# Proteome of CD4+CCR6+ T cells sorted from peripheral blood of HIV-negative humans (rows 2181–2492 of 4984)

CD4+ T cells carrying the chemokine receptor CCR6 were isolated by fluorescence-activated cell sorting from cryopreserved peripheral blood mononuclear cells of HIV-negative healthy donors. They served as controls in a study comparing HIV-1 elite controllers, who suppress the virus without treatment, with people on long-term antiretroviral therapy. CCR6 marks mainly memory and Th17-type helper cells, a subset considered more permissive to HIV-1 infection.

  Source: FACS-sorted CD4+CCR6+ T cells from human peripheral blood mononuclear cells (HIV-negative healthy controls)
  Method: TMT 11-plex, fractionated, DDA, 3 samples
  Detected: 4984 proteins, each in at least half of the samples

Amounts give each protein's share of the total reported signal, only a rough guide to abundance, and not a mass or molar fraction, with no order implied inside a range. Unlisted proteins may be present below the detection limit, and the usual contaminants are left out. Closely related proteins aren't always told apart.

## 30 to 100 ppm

| gene name | protein name |
| --- | --- |
| ABCF3 | ATP-binding cassette sub-family F member 3 |
| ABI1 | Abl interactor 1 |
| ACAA1 | 3-ketoacyl-CoA thiolase, peroxisomal |
| ACAD9 | Complex I assembly factor ACAD9, mitochondrial |
| ACBD3 | Golgi resident protein GCP60 |
| ACOT7 | Cytosolic acyl coenzyme A thioester hydrolase |
| ACSL5 | Long-chain-fatty-acid--CoA ligase 5 |
| ADRM1 | Proteasomal ubiquitin receptor ADRM1 |
| AGAP2 | Arf-GAP with GTPase, ANK repeat and PH domain-containing protein 2 |
| AHCTF1 | Protein ELYS |
| AKAP8 | A-kinase anchor protein 8 |
| AKT2 | RAC-beta serine/threonine-protein kinase |
| ALDH3A2 | Aldehyde dehydrogenase family 3 member A2 |
| ALDOB | Fructose-bisphosphate aldolase B |
| ALG1 | Chitobiosyldiphosphodolichol beta-mannosyltransferase |
| AP2S1 | AP-2 complex subunit sigma |
| AP3M1 | AP-3 complex subunit mu-1 |
| AP3S1 | AP-3 complex subunit sigma-1 |
| APIP | Methylthioribulose-1-phosphate dehydratase |
| APOA1 | Apolipoprotein A-I |
| APOC2 | Apolipoprotein C-II |
| ARFGAP1 | ADP-ribosylation factor GTPase-activating protein 1 |
| ARG1 | Arginase-1 |
| ARID4A | AT-rich interactive domain-containing protein 4A |
| ARL6IP4 | ADP-ribosylation factor-like protein 6-interacting protein 4 |
| ARMC10 | Armadillo repeat-containing protein 10 |
| ARRB2 | Beta-arrestin-2 |
| ASMTL | Probable bifunctional dTTP/UTP pyrophosphatase/methyltransferase protein |
| ASS1 | Argininosuccinate synthase |
| ATE1 | Arginyl-tRNA--protein transferase 1 |
| ATG12 | Ubiquitin-like protein ATG12 |
| ATP5F1D | ATP synthase F(1) complex subunit delta, mitochondrial |
| ATP5IF1 | ATPase inhibitor, mitochondrial |
| ATP6V1H | V-type proton ATPase subunit H |
| BCKDHB | 2-oxoisovalerate dehydrogenase subunit beta, mitochondrial |
| BDH1 | D-beta-hydroxybutyrate dehydrogenase, mitochondrial |
| BRCC3 | Lys-63-specific deubiquitinase BRCC36 |
| BRK1 | Protein BRICK1 |
| C11orf68 | UPF0696 protein C11orf68 |
| C3 | Complement C3 |
| C5 | Complement C5 |
| CARM1 | Histone-arginine methyltransferase CARM1 |
| CASP3 | Caspase-3 |
| CBR4 | 3-oxoacyl-[acyl-carrier-protein] reductase |
| CC2D1B | Coiled-coil and C2 domain-containing protein 1B |
| CCDC12 | Coiled-coil domain-containing protein 12 |
| CCDC22 | Coiled-coil domain-containing protein 22 |
| CCDC47 | PAT complex subunit CCDC47 |
| CD109 | CD109 antigen |
| CD36 | Platelet glycoprotein 4 |
| CD46 | Membrane cofactor protein |
| CD74 | HLA class II histocompatibility antigen gamma chain |
| CD9 | CD9 antigen |
| CDH13 | Cadherin-13 |
| CDIPT | CDP-diacylglycerol--inositol 3-phosphatidyltransferase |
| CFAP20 | Cilia- and flagella-associated protein 20 |
| CHMP1A | Charged multivesicular body protein 1a |
| CHMP4A | Charged multivesicular body protein 4a |
| CIAPIN1 | Anamorsin |
| CILP2 | Cartilage intermediate layer protein 2 |
| CKAP4 | Cytoskeleton-associated protein 4 |
| CLASP1 | CLIP-associating protein 1 |
| CLEC11A | C-type lectin domain family 11 member A |
| CMTR1 | Cap-specific mRNA (nucleoside-2'-O-)-methyltransferase 1 |
| COA6 | Cytochrome c oxidase assembly factor 6 homolog |
| CPT2 | Carnitine O-palmitoyltransferase 2, mitochondrial |
| CRAT | Carnitine O-acetyltransferase |
| CTBS | Di-N-acetylchitobiase |
| CTDSPL2 | CTD small phosphatase-like protein 2 |
| CTR9 | RNA polymerase-associated protein CTR9 homolog |
| CTTN | Src substrate cortactin |
| CUTC | Copper homeostasis protein cutC homolog |
| CYBB | NADPH oxidase 2 |
| DCAF7 | DDB1- and CUL4-associated factor 7 |
| DDB2 | DNA damage-binding protein 2 |
| DDX41 | Probable ATP-dependent RNA helicase DDX41 |
| DDX47 | Probable ATP-dependent RNA helicase DDX47 |
| DENR | Density-regulated protein |
| DERPC | Decreased expression in renal and prostate cancer protein |
| DGUOK | Deoxyguanosine kinase, mitochondrial |
| DHRS4 | Dehydrogenase/reductase SDR family member 4 |
| DIMT1 | Dimethyladenosine transferase |
| DLGAP4 | Disks large-associated protein 4 |
| DMAP1 | DNA methyltransferase 1-associated protein 1 |
| DNAJC11 | DnaJ homolog subfamily C member 11 |
| DNAJC2 | DnaJ homolog subfamily C member 2 |
| DNAJC3 | DnaJ homolog subfamily C member 3 |
| DNTTIP2 | Deoxynucleotidyltransferase terminal-interacting protein 2 |
| DPY30 | Protein dpy-30 homolog |
| DYNLL1 | Dynein light chain 1, cytoplasmic |
| DYNLRB1 | Dynein light chain roadblock-type 1 |
| EED | Polycomb protein EED |
| EEF1E1 | Eukaryotic translation elongation factor 1 epsilon-1 |
| ENOPH1 | Enolase-phosphatase E1 |
| ENSG00000230626 | Protein kinase domain-containing protein |
| EP400 | E1A-binding protein p400 |
| ERGIC1 | Endoplasmic reticulum-Golgi intermediate compartment protein 1 |
| EVI2B | Protein EVI2B |
| EXOSC7 | Exosome complex component RRP42 |
| FAHD2A | Oxaloacetate tautomerase FAHD2A, mitochondrial |
| FAM3C | Protein FAM3C |
| FLAD1 | FAD synthase |
| FOXK1 | Forkhead box protein K1 |
| FRG1 | Protein FRG1 |
| FTH1 | Ferritin heavy chain |
| FTSJ3 | pre-rRNA 2'-O-ribose RNA methyltransferase FTSJ3 |
| GAA | Lysosomal alpha-glucosidase |
| GATAD2B | Transcriptional repressor p66-beta |
| GCHFR | GTP cyclohydrolase 1 feedback regulatory protein |
| GNG5 | Guanine nucleotide-binding protein G(I)/G(S)/G(O) subunit gamma-5 |
| GPRIN3 | G protein-regulated inducer of neurite outgrowth 3 |
| GYS1 | Glycogen [starch] synthase, muscle |
| H1-1 | Histone H1.1 |
| HDDC3 | Guanosine-3',5'-bis(diphosphate) 3'-pyrophosphohydrolase MESH1 |
| HDGFL3 | Hepatoma-derived growth factor-related protein 3 |
| HDHD3 | Haloacid dehalogenase-like hydrolase domain-containing protein 3 |
| HECTD1 | E3 ubiquitin-protein ligase HECTD1 |
| HGD | Homogentisate 1,2-dioxygenase |
| HLA-DRA | HLA class II histocompatibility antigen, DR alpha chain |
| HM13 | Signal peptide peptidase |
| HSPA13 | Heat shock 70 kDa protein 13 |
| IFIT5 | Interferon-induced protein with tetratricopeptide repeats 5 |
| IKBKG | NF-kappa-B essential modulator |
| IMP4 | U3 small nucleolar ribonucleoprotein protein IMP4 |
| IPO9 | Importin-9 |
| IRF3 | Interferon regulatory factor 3 |
| ITPR1 | Inositol 1,4,5-trisphosphate-gated calcium channel ITPR1 |
| ITSN2 | Intersectin-2 |
| IWS1 | Protein IWS1 homolog |
| JUP | Junction plakoglobin |
| KDM2A | Lysine-specific demethylase 2A |
| KLC1 | Kinesin light chain 1 |
| LAMB1 | Laminin subunit beta-1 |
| LARP1 | La-related protein 1 |
| LAS1L | Ribosomal biogenesis protein LAS1L |
| LDLRAP1 | Low density lipoprotein receptor adapter protein 1 |
| LIMA1 | LIM domain and actin-binding protein 1 |
| LSM3 | U6 snRNA-associated Sm-like protein LSm3 |
| LTBP1 | Latent-transforming growth factor beta-binding protein 1 |
| LUC7L3 | Luc7-like protein 3 |
| LYSMD2 | LysM and putative peptidoglycan-binding domain-containing protein 2 |
| MAD1L1 | Mitotic spindle assembly checkpoint protein MAD1 |
| MAGT1 | Dolichyl-diphosphooligosaccharide--protein glycosyltransferase subunit MAGT1 |
| MALT1 | Mucosa-associated lymphoid tissue lymphoma translocation protein 1 |
| MAN1A1 | Mannosyl-oligosaccharide 1,2-alpha-mannosidase IA |
| MAP2K4 | Dual specificity mitogen-activated protein kinase kinase 4 |
| MAP4K2 | Mitogen-activated protein kinase kinase kinase kinase 2 |
| MAP7D1 | MAP7 domain-containing protein 1 |
| MAVS | Mitochondrial antiviral-signaling protein |
| MCCC1 | Methylcrotonoyl-CoA carboxylase subunit alpha, mitochondrial |
| MDN1 | Midasin |
| MEAF6 | Chromatin modification-related protein MEAF6 |
| METTL16 | RNA N(6)-adenosine-methyltransferase METTL16 |
| MOB2 | MOB kinase activator 2 |
| MOB4 | MOB-like protein phocein |
| MRC2 | C-type mannose receptor 2 |
| MRPL1 | Large ribosomal subunit protein uL1m |
| MRPL14 | Large ribosomal subunit protein uL14m |
| MRPL44 | Large ribosomal subunit protein mL44 |
| MRPL47 | Large ribosomal subunit protein uL29m |
| MRPL48 | Large ribosomal subunit protein mL48 |
| MSI2 | RNA-binding protein Musashi homolog 2 |
| MT-ATP8 | ATP synthase F(0) complex subunit 8 |
| MTA1 | Metastasis-associated protein MTA1 |
| MTX2 | Metaxin-2 |
| MYCBP | c-Myc-binding protein |
| NAGA | Alpha-N-acetylgalactosaminidase |
| NDUFB6 | NADH dehydrogenase [ubiquinone] 1 beta subcomplex subunit 6 |
| NDUFB7 | NADH dehydrogenase [ubiquinone] 1 beta subcomplex subunit 7 |
| NDUFB8 | NADH dehydrogenase [ubiquinone] 1 beta subcomplex subunit 8, mitochondrial |
| NEDD8 | Ubiquitin-like protein NEDD8 |
| NELFCD | Negative elongation factor C/D |
| NFYC | Nuclear transcription factor Y subunit gamma |
| NIP7 | 60S ribosome subunit biogenesis protein NIP7 homolog |
| NIT1 | Deaminated glutathione amidase |
| NMI | N-myc-interactor |
| NOC2L | Nucleolar complex protein 2 homolog |
| NOL9 | Polynucleotide 5'-hydroxyl-kinase NOL9 |
| NRBP1 | Nuclear receptor-binding protein |
| NT5DC1 | 5'-nucleotidase domain-containing protein 1 |
| NTPCR | Cancer-related nucleoside-triphosphatase |
| NUCB2 | Nucleobindin-2 |
| NUDCD1 | NudC domain-containing protein 1 |
| NUDCD2 | NudC domain-containing protein 2 |
| NUDT2 | Bis(5'-nucleosyl)-tetraphosphatase [asymmetrical] |
| NUP188 | Nucleoporin NUP188 |
| NUP62 | Nuclear pore glycoprotein p62 |
| OARD1 | ADP-ribose glycohydrolase OARD1 |
| PARP10 | Protein mono-ADP-ribosyltransferase PARP10 |
| PCCA | Propionyl-CoA carboxylase alpha chain, mitochondrial |
| PCID2 | PCI domain-containing protein 2 |
| PDK3 | [Pyruvate dehydrogenase (acetyl-transferring)] kinase isozyme 3, mitochondrial |
| PFDN1 | Prefoldin subunit 1 |
| PGAM5 | Serine/threonine-protein phosphatase PGAM5, mitochondrial |
| PGP | Glycerol-3-phosphate phosphatase |
| PHPT1 | 14 kDa phosphohistidine phosphatase |
| PHRF1 | PHD and RING finger domain-containing protein 1 |
| PIGT | GPI-anchor transamidase component PIGT |
| PIK3R4 | Phosphoinositide 3-kinase regulatory subunit 4 |
| PIP4K2C | Phosphatidylinositol 5-phosphate 4-kinase type-2 gamma |
| PLEKHA2 | Pleckstrin homology domain-containing family A member 2 |
| PLS3 | Plastin-3 |
| PLTP | Phospholipid transfer protein |
| PMVK | Phosphomevalonate kinase |
| PNKP | Bifunctional polynucleotide phosphatase/kinase |
| POLR2C | DNA-directed RNA polymerase II subunit RPB3 |
| POLR2J | DNA-directed RNA polymerase II subunit RPB11-a |
| POLR2L | DNA-directed RNA polymerases I, II, and III subunit RPABC5 |
| PPME1 | Protein phosphatase methylesterase 1 |
| PPP2CA | Serine/threonine-protein phosphatase 2A catalytic subunit alpha isoform |
| PPP6R3 | Serine/threonine-protein phosphatase 6 regulatory subunit 3 |
| PQBP1 | Polyglutamine-binding protein 1 |
| PRKAA1 | 5'-AMP-activated protein kinase catalytic subunit alpha-1 |
| PRPS2 | Ribose-phosphate pyrophosphokinase 2 |
| PTP4A2 | Protein tyrosine phosphatase type IVA 2 |
| QRICH1 | Transcriptional regulator QRICH1 |
| RAB1A | Ras-related protein Rab-1A |
| RAB22A | Ras-related protein Rab-22A |
| RAB35 | Ras-related protein Rab-35 |
| RAB4B | Ras-related protein Rab-4B |
| RABGAP1L | Rab GTPase-activating protein 1-like |
| RAP1GDS1 | Rap1 GTPase-GDP dissociation stimulator 1 |
| RBM27 | RNA-binding protein 27 |
| RBM28 | RNA-binding protein 28 |
| RCL1 | RNA 3'-terminal phosphate cyclase-like protein |
| RCN1 | Reticulocalbin-1 |
| RDH11 | Retinol dehydrogenase 11 |
| RFC1 | Replication factor C subunit 1 |
| RFC2 | Replication factor C subunit 2 |
| RIPK1 | Receptor-interacting serine/threonine-protein kinase 1 |
| RNASEH2C | Ribonuclease H2 subunit C |
| RNF40 | E3 ubiquitin-protein ligase BRE1B |
| RPS27 | Small ribosomal subunit protein eS27 |
| RPS4Y1 | Small ribosomal subunit protein eS4, Y isoform 1 |
| SAP18 | Histone deacetylase complex subunit SAP18 |
| SAP30BP | SAP30-binding protein |
| SCAF4 | SR-related and CTD-associated factor 4 |
| SCAF8 | SR-related and CTD-associated factor 8 |
| SCAMP2 | Secretory carrier-associated membrane protein 2 |
| SCYL1 | N-terminal kinase-like protein |
| SEC16A | Protein transport protein Sec16A |
| SEC23B | Protein transport protein Sec23B |
| SEC61B | Protein transport protein Sec61 subunit beta |
| SEC63 | Translocation protein SEC63 homolog |
| SELENOF | Selenoprotein F |
| SGPL1 | Sphingosine-1-phosphate lyase 1 |
| SH3GL1 | Endophilin-A2 |
| SHC1 | SHC-transforming protein 1 |
| SKAP2 | Src kinase-associated phosphoprotein 2 |
| SLC25A6 | ADP/ATP translocase 3 |
| SLC3A2 | Amino acid transporter heavy chain SLC3A2 |
| SLC4A1AP | Kanadaptin |
| SLK | STE20-like serine/threonine-protein kinase |
| SMARCB1 | SWI/SNF-related matrix-associated actin-dependent regulator of chromatin subfamily B member 1 |
| SMPD4 | Sphingomyelin phosphodiesterase 4 |
| SMS | Spermine synthase |
| SNRPG | Small nuclear ribonucleoprotein G |
| SNX17 | Sorting nexin-17 |
| SNX27 | Sorting nexin-27 |
| SP100 | Nuclear autoantigen Sp-100 |
| SPAG7 | Sperm-associated antigen 7 |
| STAMBP | STAM-binding protein |
| STAU1 | Double-stranded RNA-binding protein Staufen homolog 1 |
| STK17B | Serine/threonine-protein kinase 17B |
| STK39 | STE20/SPS1-related proline-alanine-rich protein kinase |
| STX4 | Syntaxin-4 |
| SUGP1 | SURP and G-patch domain-containing protein 1 |
| SULT1B1 | Sulfotransferase 1B1 |
| SUMO1 | Small ubiquitin-related modifier 1 |
| SUPT4H1 | Transcription elongation factor SPT4 |
| SURF4 | Surfeit locus protein 4 |
| TACC3 | Transforming acidic coiled-coil-containing protein 3 |
| TBX21 | T-box transcription factor TBX21 |
| TFIP11 | Tuftelin-interacting protein 11 |
| THNSL1 | Threonine synthase-like 1 |
| THOC1 | THO complex subunit 1 |
| THOC6 | THO complex subunit 6 |
| TIMM10 | Mitochondrial import inner membrane translocase subunit Tim10 |
| TIMM13 | Mitochondrial import inner membrane translocase subunit Tim13 |
| TIMM50 | Mitochondrial import inner membrane translocase subunit TIM50 |
| TIMM8A | Mitochondrial import inner membrane translocase subunit Tim8 A |
| TM9SF4 | Transmembrane 9 superfamily member 4 |
| TMEM109 | Voltage-gated monoatomic cation channel TMEM109 |
| TMEM209 | Transmembrane protein 209 |
| TOLLIP | Toll-interacting protein |
| TP53BP1 | TP53-binding protein 1 |
| TP53RK | EKC/KEOPS complex subunit TP53RK |
| TPM1 | Tropomyosin alpha-1 chain |
| TRANK1 | TPR and ankyrin repeat-containing protein 1 |
| TRAPPC8 | Trafficking protein particle complex subunit 8 |
| TRIP4 | Activating signal cointegrator 1 |
| TRIR | Telomerase RNA component interacting RNase |
| TSPAN14 | Tetraspanin-14 |
| TXNIP | Thioredoxin-interacting protein |
| TXNL4A | Thioredoxin-like protein 4A |
| TXNRD2 | Thioredoxin reductase 2, mitochondrial |
| UBASH3A | Ubiquitin-associated and SH3 domain-containing protein A |
| UBE3A | Ubiquitin-protein ligase E3A |
| UBXN1 | UBX domain-containing protein 1 |
| UCHL3 | Ubiquitin carboxyl-terminal hydrolase isozyme L3 |
| UQCR10 | Cytochrome b-c1 complex subunit 9 |
| UQCRQ | Cytochrome b-c1 complex subunit 8 |
| UTP20 | Small subunit processome component 20 homolog |
| UTP23 | rRNA-processing protein UTP23 homolog |
| VWA8 | von Willebrand factor A domain-containing protein 8 |
| WDR18 | WD repeat-containing protein 18 |
| XRCC1 | DNA repair protein XRCC1 |
| YKT6 | Synaptobrevin homolog YKT6 |
| ZNF148 | Zinc finger protein 148 |
| ZNF22 | Zinc finger protein 22 |
| ZNF638 | Zinc finger protein 638 |
| ZNF830 | Zinc finger protein 830 |